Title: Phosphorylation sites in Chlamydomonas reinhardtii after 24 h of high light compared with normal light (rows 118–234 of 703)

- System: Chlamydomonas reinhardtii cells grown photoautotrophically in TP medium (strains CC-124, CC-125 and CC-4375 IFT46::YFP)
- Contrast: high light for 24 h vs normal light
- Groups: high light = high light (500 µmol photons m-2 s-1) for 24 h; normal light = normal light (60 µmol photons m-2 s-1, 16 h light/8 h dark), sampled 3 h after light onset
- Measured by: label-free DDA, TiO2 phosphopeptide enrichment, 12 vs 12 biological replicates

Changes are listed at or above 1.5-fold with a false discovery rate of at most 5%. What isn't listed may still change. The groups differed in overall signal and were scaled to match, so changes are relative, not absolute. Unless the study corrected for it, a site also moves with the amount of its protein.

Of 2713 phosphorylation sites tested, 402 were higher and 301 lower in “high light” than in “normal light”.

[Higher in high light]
//unknown protein// (CHLRE_14g618550v5 S396): 5-fold, 10/10 agree; P-type ATPase/cation transporter, plasma membrane___(1 of 3) K01535 - H+-transporting ATPase (E3.6.3.6) (PMA2 T1002): 5-fold, 12/12 agree; (1 of 3) PTHR12136 - STEROIDOGENIC ACUTE REGULATORY PROTEIN STAR (CHLRE_04g221050v5 S240): 5-fold, 10/11 agree; (1 of 3) PTHR12136 - STEROIDOGENIC ACUTE REGULATORY PROTEIN STAR (CHLRE_04g221050v5 S3): 4.9-fold, 12/12 agree; //unknown protein// (CHLRE_06g263250v5 S86): 4.8-fold, 11/11 agree; (1 of 10) PF00010 - Helix-loop-helix DNA-binding domain (HLH) (CHLRE_04g224600v5 S59): 4.8-fold, 12/12 agree; Histone deacetylase___(1 of 1) PTHR10625//PTHR10625:SF119 - HISTONE DEACETYLASE // SUBFAMILY NOT NAMED (HDA10 T996): 4.7-fold, 11/11 agree; P-type ATPase/cation transporter, plasma membrane___(1 of 3) K01535 - H+-transporting ATPase (E3.6.3.6) (PMA2 S1041): 4.7-fold, 12/12 agree; Outer Arm Dynein Docking Complex 1 (DCC1 S40): 4.7-fold, 8/8 agree; Protein kinase domain-containing protein (CHLRE_17g705350v5 S1210): 4.7-fold, 8/8 agree; DEAD/DEAH box helicase___(1 of 1) PTHR24031//PTHR24031:SF306 - RNA HELICASE // DEAD-BOX ATP-DEPENDENT RNA HELICASE 11 (HEL14 S524): 4.6-fold, 9/10 agree; (1 of 1) K11877 - proteasome assembly chaperone 3 (PSMG3, PAC3) (CHLRE_13g571000v5 S11): 4.6-fold, 9/9 agree; //unknown protein// (CHLRE_04g221850v5 S23): 4.6-fold, 5/5 agree; Subunit of Retromer complex___(1 of 2) K17917 - sorting nexin-1/2 (SNX1_2) (VPS5B S48): 4.6-fold, 12/12 agree; Puf protein___(1 of 1) PTHR12537//PTHR12537:SF13 - RNA BINDING PROTEIN PUMILIO-RELATED // SUPPRESSOR PROTEIN MPT5 (PUF3 S124): 4.6-fold, 9/9 agree; (1 of 1) PTHR11538:SF40 - PHENYLALANINE--TRNA LIGASE ALPHA SUBUNIT (CHLRE_09g389430v5 S299): 4.5-fold, 12/12 agree; Transketolase___(1 of 1) 2.2.1.1 - Transketolase / Glycoaldehyde transferase (TRK1 S51): 4.4-fold, 7/7 agree; Phosphatidylinositol 4-kinase___(1 of 1) PTHR10048//PTHR10048:SF15 - PHOSPHATIDYLINOSITOL KINASE // PHOSPHATIDYLINOSITOL 4-KINASE ALPHA-LIKE PROTEIN P2-RELATED (PIK1 S800): 4.4-fold, 10/10 agree; (1 of 1) PTHR35299:SF2 - RUBISCO ACCUMULATION FACTOR 1, CHLOROPLASTIC-RELATED (CHLRE_06g308450v5 S38): 4.4-fold, 12/12 agree; //unknown protein// (CHLRE_17g706950v5 S124): 4.4-fold, 11/11 agree; //unknown protein// (CHLRE_05g246950v5 S210): 4.4-fold, 10/10 agree; Low-CO2-inducible protein 23 (LCI23 S736): 4.4-fold, 11/12 agree; //unknown protein// (CHLRE_08g375850v5 S4): 4.3-fold, 6/6 agree.
//unknown protein// (CHLRE_24g755747v5 S175): 4.3-fold, 5/5 agree; //unknown protein// (CHLRE_24g755747v5 S255): 4.3-fold, 12/12 agree; PCT1 T15: 4.3-fold, 8/8 agree; (1 of 1) PTHR11977//PTHR11977:SF16 - VILLIN // VILLIN-LIKE PROTEIN QUAIL (CHLRE_12g524400v5 T234): 4.3-fold, 9/10 agree; 5' to 3' exoribonuclease___(1 of 1) K12618 - 5'-3' exoribonuclease 1 (XRN1, SEP1, KEM1) (XRN1 S1656): 4.1-fold, 10/10 agree; //unknown protein// (CHLRE_09g410200v5 S172): 4-fold, 12/12 agree; (1 of 1) K17530 - doublecortin-like kinase 3 (CHLRE_16g665364v5 T460): 4-fold, 12/12 agree; (1 of 1) PF05664 - Plant family of unknown function (DUF810) (DUF810) (CHLRE_11g467500v5 S215): 4-fold, 11/11 agree; 3-oxo-5-alpha-steroid 4-dehydrogenase family protein___(1 of 1) 1.3.1.22 - 3-oxo-5-alpha-steroid 4-dehydrogenase (NADP(+)) / Cholestenone 5-alpha-reductase (CHLRE_14g627950v5 S226): 4-fold, 7/7 agree; Putative organellar translation elongation factor EFG/EF2___(1 of 1) PTHR23115:SF165 - TYPA-LIKE TRANSLATION ELONGATION FACTOR SVR3-RELATED (EFG12 S126): 4-fold, 12/12 agree; (1 of 2) K03260 - translation initiation factor 4G (EIF4G) (CHLRE_17g696250v5 S1061): 4-fold, 11/11 agree; Stress-related chlorophyll a/b binding protein 3___(1 of 3) K08907 - light-harvesting complex I chlorophyll a/b binding protein 1 (LHCA1) (LHCSR3.2 S26): 4-fold, 11/12 agree; (1 of 36) PTHR18937 - STRUCTURAL MAINTENANCE OF CHROMOSOMES SMC FAMILY MEMBER (CHLRE_06g283500v5 S2336): 3.9-fold, 10/10 agree; (1 of 1) PTHR22938//PTHR22938:SF0 - ZINC FINGER PROTEIN 598 // ZINC FINGER PROTEIN 598 (CHLRE_12g528400v5 S632): 3.9-fold, 6/6 agree; (1 of 1) PTHR22957//PTHR22957:SF287 - TBC1 DOMAIN FAMILY MEMBER GTPASE-ACTIVATING PROTEIN // SUBFAMILY NOT NAMED (CHLRE_17g737050v5 S281): 3.9-fold, 12/12 agree; (1 of 104) 2.7.11.25 - Mitogen-activated protein kinase kinase kinase / MLTK (CHLRE_06g310100v5 S344): 3.9-fold, 11/11 agree; (1 of 1) PTHR23139:SF9 - SPLICING FACTOR U2AF 65 KDA SUBUNIT (CHLRE_02g093975v5 S770): 3.9-fold, 11/11 agree; Probable magnesium transporter (CHLRE_12g523100v5 S575): 3.9-fold, 8/9 agree; Flagellar Associated Protein 210___(1 of 1) PTHR28663//PTHR28663:SF1 - FAMILY NOT NAMED // COILED-COIL DOMAIN-CONTAINING PROTEIN 173 (FAP210 T26): 3.9-fold, 10/10 agree; Pyruvate kinase___(1 of 2) PTHR11817//PTHR11817:SF3 - PYRUVATE KINASE // PYRUVATE KINASE (PYK4 S1927): 3.9-fold, 7/7 agree; Inner Arm Dynein assembly factor___(1 of 3) PF08190 - pre-RNA processing PIH1/Nop17 (PIH1) (DAP2 S422): 3.9-fold, 11/11 agree; //unknown protein// (CHLRE_03g169900v5 T88): 3.8-fold, 11/11 agree; (1 of 19) PTHR31251:SF1 - SQUAMOSA PROMOTER-BINDING-LIKE PROTEIN 10-RELATED (CHLRE_07g325738v5 S349): 3.8-fold, 12/12 agree.
Rab-GAP TBC domain-containing protein (CHLRE_10g461400v5 S1807): 3.8-fold, 11/11 agree; DEAD/DEAH box helicase___(1 of 1) PTHR24031//PTHR24031:SF306 - RNA HELICASE // DEAD-BOX ATP-DEPENDENT RNA HELICASE 11 (HEL14 S529): 3.8-fold, 9/10 agree; (1 of 24) PTHR24055//PTHR24055:SF137 - MITOGEN-ACTIVATED PROTEIN KINASE // SUBFAMILY NOT NAMED (CHLRE_07g353000v5 S896): 3.8-fold, 9/9 agree; Hydroxymethylpyrimidine phosphate synthase___(1 of 1) 4.1.99.17 - Phosphomethylpyrimidine synthase (THIC S240): 3.8-fold, 6/6 agree; (1 of 4) PF01424 - R3H domain (R3H) (CHLRE_05g234200v5 S918): 3.8-fold, 12/12 agree; Flagellar Associated Protein 347 (FAP347 S529): 3.7-fold, 10/10 agree; Low-CO2-inducible protein 23 (LCI23 S612): 3.7-fold, 12/12 agree; (1 of 1) PTHR23139//PTHR23139:SF8 - RNA-BINDING PROTEIN // CLEAVAGE STIMULATION FACTOR 64 KILODALTON SUBUNIT (CHLRE_01g024200v5 S359): 3.7-fold, 12/12 agree; Flagellar Associated Protein 295___(1 of 2) PTHR24353:SF37 - PROTEIN KINASE DC1-RELATED (FAP295 S301): 3.7-fold, 9/11 agree; Rhythm of Chloroplast 104___(1 of 55) 2.7.12.1 - Dual-specificity kinase (ROC104 S128): 3.7-fold, 10/11 agree; S-adenosyl-L-methionine-dependent O-methyltransferase___(1 of 4) PTHR13600:SF12 - LEUCINE CARBOXYL METHYLTRANSFERASE (SOM4 S3): 3.7-fold, 9/9 agree; Low-CO2-inducible protein 23 (LCI23 S318): 3.7-fold, 12/12 agree.

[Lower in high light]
Chloroplast glycerolipid omega-3-fatty acid desaturase___(1 of 1) K10257 - omega-3 fatty acid desaturase (delta-15 desaturase) (FAD8, desB) (FAD7 T387) [CHLRE_01g038600v5]: 3.9-fold, 4/4 agree; Ribonucleoside-diphosphate reductase R1 subunit___(1 of 1) K10807 - ribonucleoside-diphosphate reductase subunit M1 (RRM1) (RIR1 S782) [CHLRE_12g492950v5]: 3.8-fold, 9/10 agree; Photosystem II CP47 reaction center protein (psbB S503) [P37255]: 3.8-fold, 12/12 agree; (1 of 104) 2.7.11.25 - Mitogen-activated protein kinase kinase kinase / MLTK (CHLRE_06g310100v5 S350): 3.8-fold, 9/9 agree; Pre-mRNA splicing factor___(1 of 1) K12817 - pre-mRNA-splicing factor 18 (PRPF18, PRP18) (PRP18 S73) [CHLRE_13g567750v5]: 3.7-fold, 12/12 agree; Exon Junction Complex component___(1 of 1) PF09405 - CASC3/Barentsz eIF4AIII binding (Btz) (CASC3 S183) [CHLRE_10g456700v5]: 3.7-fold, 8/9 agree; Basic helix-loop-helix transcription factor___(1 of 10) PF00010 - Helix-loop-helix DNA-binding domain (HLH) (NSG17 S516) [Cre14.g620850.t1.2]: 3.7-fold, 4/4 agree; (1 of 104) 2.7.11.25 - Mitogen-activated protein kinase kinase kinase / MLTK (CHLRE_06g310100v5 S349): 3.6-fold, 9/9 agree; Mitochondrial processing peptidase alpha subunit and Complex III Core II subunit___(1 of 1) PTHR11851:SF120 - MITOCHONDRIAL-PROCESSING PEPTIDASE SUBUNIT ALPHA-2 (MPPA2 S147) [CHLRE_12g509750v5]: 3.6-fold, 11/12 agree.
(1 of 2) K14567 - U3 small nucleolar RNA-associated protein 14 (UTP14) (CHLRE_11g478950v5 S60): 3.6-fold, 11/11 agree; TOC75 S344 [CHLRE_03g175200v5]: 3.6-fold, 12/12 agree; (1 of 104) 2.7.11.25 - Mitogen-activated protein kinase kinase kinase / MLTK (CHLRE_06g310100v5 S351): 3.5-fold, 7/7 agree; DEAH box ATP-dependent RNA helicase___(1 of 1) 1.14.13.101 - Senecionine N-oxygenase / Senecionine monooxygenase (N-oxide-forming) (HEL4 S127) [CHLRE_01g024250v5]: 3.5-fold, 3/3 agree; //unknown protein// (CHLRE_09g392500v5 T289): 3.4-fold, 7/8 agree; DEAD box ATP-dependent RNA helicase___(1 of 1) PTHR24031:SF330 - DEAD-BOX ATP-DEPENDENT RNA HELICASE 7 (HEL12 S79) [CHLRE_02g118300v5]: 3.4-fold, 5/7 agree; //unknown protein// (CHLRE_11g467531v5 S399): 3.4-fold, 8/8 agree; Protein tyrosine kinase___(1 of 26) KOG1187 - Serine/threonine protein kinase (CHLRE_02g117050v5 S948): 3.4-fold, 6/6 agree; Photosystem II D2 protein (psbD T2) [P06007]: 3.3-fold, 12/12 agree.
(1 of 546) 2.7.11.1 - Non-specific serine/threonine protein kinase / Threonine-specific protein kinase (CHLRE_06g270050v5 S687): 3.3-fold, 3/3 agree; Light-harvesting protein of photosystem I___(1 of 2) K08910 - light-harvesting complex I chlorophyll a/b binding protein 4 (LHCA4) (LHCA6 S240) [Cre06.g278213.t1.1]: 3.2-fold, 10/12 agree; (1 of 7) PF14555 - UBA-like domain (UBA_4) (CHLRE_09g406416v5 S134): 3.2-fold, 12/12 agree; Mitogen-Activated Protein Kinase Kinase Kinase___(1 of 46) PTHR23257//PTHR23257:SF394 - SERINE-THREONINE PROTEIN KINASE // SUBFAMILY NOT NAMED (MAPKKK10 S1761) [CHLRE_14g630750v5]: 3.2-fold, 6/6 agree; P-type ATPase/cation transporter, plasma membrane___(1 of 3) K01535 - H+-transporting ATPase (E3.6.3.6) (PMA3 S1077) [CHLRE_03g164600v5]: 3.2-fold, 2/2 agree; serine/threonine protein kinase___(1 of 546) 2.7.11.1 - Non-specific serine/threonine protein kinase / Threonine-specific protein kinase (CHLRE_10g461150v5 T136): 3.1-fold, 11/11 agree; (1 of 1) K14016 - ubiquitin fusion degradation protein 1 (UFD1) (CHLRE_14g613350v5 S218): 3.1-fold, 9/11 agree; conserved expressed membrane protein___(1 of 5) PF07466 - Protein of unknown function (DUF1517) (DUF1517) (CPLD42 T115) [CHLRE_01g004450v5]: 3.1-fold, 6/6 agree; (1 of 1) PTHR12296 - C-MYC PROMOTER BINDING PROTEIN (CHLRE_07g352900v5 S785): 3.1-fold, 4/4 agree.
Sedoheptulose-1,7-bisphosphatase___(1 of 2) 3.1.3.37 - Sedoheptulose-bisphosphatase / Sedoheptulose-1,7-bisphosphatase (SEBP1 S119) [CHLRE_03g185550v5]: 3.1-fold, 11/11 agree; Pyridoxin biosynthesis protein___(1 of 1) K06215 - pyridoxal 5'-phosphate synthase pdxS subunit (pdxS, pdx1) (PDX1 S290) [CHLRE_15g643550v5]: 3.1-fold, 6/6 agree; FAD-dependent oxidoreductase___(1 of 3) 5.5.1.19 - Lycopene beta-cyclase (CHLRE_04g221550v5 S745): 3.1-fold, 3/3 agree; Flagellar Associated Protein 81___(1 of 4) PTHR23053 - DLEC1 DELETED IN LUNG AND ESOPHAGEAL CANCER 1 (FAP81 S2072) [CHLRE_06g296850v5]: 3-fold, 11/11 agree; (1 of 1) PTHR23257//PTHR23257:SF430 - SERINE-THREONINE PROTEIN KINASE // SUBFAMILY NOT NAMED (CHLRE_16g664850v5 S115): 3-fold, 6/6 agree; (1 of 1) K14767 - U3 small nucleolar RNA-associated protein 3 (UTP3, SAS10) (CHLRE_09g394399v5 S28): 3-fold, 4/4 agree; Cytosolic 80S ribosomal protein S27, isoform A___(1 of 2) K02978 - small subunit ribosomal protein S27e (RP-S27e, RPS27) (RPS27E1 S80) [CHLRE_12g529400v5]: 3-fold, 5/5 agree; Chlorophyll a-b binding protein CP29 (Lhcb4 T7) [Q93WD2]: 3-fold, 12/12 agree; Eukaryotic initiation factor, eIF-5B___(1 of 1) K03243 - translation initiation factor 5B (EIF5B) (EIF5B1 S822) [CHLRE_02g078100v5]: 3-fold, 10/12 agree.
(1 of 2) 3.4.19.1 - Acylaminoacyl-peptidase / N-acylpeptide hydrolase (CHLRE_07g313122v5 S1056): 3-fold, 10/10 agree; serine/threonine protein kinase___(1 of 546) 2.7.11.1 - Non-specific serine/threonine protein kinase / Threonine-specific protein kinase (CHLRE_10g461150v5 T138): 3-fold, 11/11 agree; FAD-dependent oxidoreductase___(1 of 3) 5.5.1.19 - Lycopene beta-cyclase (CHLRE_04g221550v5 T568): 3-fold, 9/10 agree; Pyruvate kinase___(1 of 2) PTHR11817//PTHR11817:SF3 - PYRUVATE KINASE // PYRUVATE KINASE (PYK3 S70) [CHLRE_05g234700v5]: 3-fold, 6/7 agree; DEAD box ATP-dependent RNA helicase___(1 of 1) K14810 - ATP-dependent RNA helicase DDX56/DBP9 (HEL56 S494) [CHLRE_12g526850v5]: 2.9-fold, 8/8 agree; Cytosolic 80S ribosomal protein S7___(1 of 1) K02993 - small subunit ribosomal protein S7e (RP-S7e, RPS7) (RPS7 S174) [CHLRE_12g498900v5]: 2.9-fold, 6/6 agree; (1 of 1) K14786 - protein KRI1 (KRI1) (CHLRE_10g441450v5 S521): 2.9-fold, 12/12 agree; Acidic ribosomal protein P2___(1 of 1) K02943 - large subunit ribosomal protein LP2 (RP-LP2, RPLP2) (RPP2 S98) [CHLRE_02g143050v5]: 2.9-fold, 12/12 agree; (1 of 1) K07179 - RIO kinase 2 (RIOK2) (CHLRE_03g159900v5 S310): 2.9-fold, 11/11 agree.
Thioredoxin___(1 of 2) KOG0907//KOG0910 - Thioredoxin // Thioredoxin-like protein (TRX17 T180) [CHLRE_12g496700v5]: 2.9-fold, 11/11 agree; (1 of 4) PTHR16255:SF4 - SPORULATION PROTEIN RMD8 (CHLRE_13g590700v5 S97): 2.9-fold, 7/7 agree; Importin Alpha 1b___(1 of 1) PTHR23316//PTHR23316:SF30 - IMPORTIN ALPHA // SUBFAMILY NOT NAMED (CHLRE_02g094350v5 S24): 2.9-fold, 12/12 agree; Voltage-dependent anion-selective channel protein___(1 of 2) K15040 - voltage-dependent anion channel protein 2 (VDAC2) (VDAC2 S5) [CHLRE_05g241950v5]: 2.9-fold, 10/10 agree; Dihydrolipoamide succinyltransferase___(1 of 3) 2.3.1.61 - Dihydrolipoyllysine-residue succinyltransferase / Succinyl-CoA:dihydrolipoate S-succinyltransferase (OGD3 S129) [CHLRE_03g185600v5]: 2.9-fold, 6/6 agree; (1 of 12) PF02037 - SAP domain (SAP) (CHLRE_15g635650v5 T923): 2.8-fold, 8/8 agree; Pherophorin-chlamydomonas homolog 62___(1 of 70) PF12499 - Pherophorin (DUF3707) (PHC62 S780) [CHLRE_02g077550v5]: 2.8-fold, 9/9 agree; (1 of 546) 2.7.11.1 - Non-specific serine/threonine protein kinase / Threonine-specific protein kinase (CHLRE_03g204300v5 S77): 2.8-fold, 10/12 agree; Flagellar Associated Protein 366___(1 of 1) PTHR10728 - CYTOSOLIC PHOSPHOLIPASE A2 (FAP366 S207) [CHLRE_12g534050v5]: 2.8-fold, 2/2 agree.
//unknown protein// (CHLRE_02g088700v5 S197): 2.8-fold, 7/8 agree; Flagellar Associated Protein191___(1 of 4) K03809 - NAD(P)H dehydrogenase (quinone) (wrbA) (FAP191 S252) [CHLRE_10g456000v5]: 2.8-fold, 5/5 agree; Phosphoglucomutase___(1 of 1) PTHR22573//PTHR22573:SF2 - PHOSPHOHEXOMUTASE FAMILY MEMBER // PHOSPHOGLUCOMUTASE (GPM1 S156) [CHLRE_06g278210v5]: 2.7-fold, 11/11 agree; NUC153 domain-containing protein (CHLRE_10g452500v5 S928): 2.7-fold, 6/6 agree; //unknown protein// (CHLRE_13g588000v5 S993): 2.7-fold, 8/8 agree.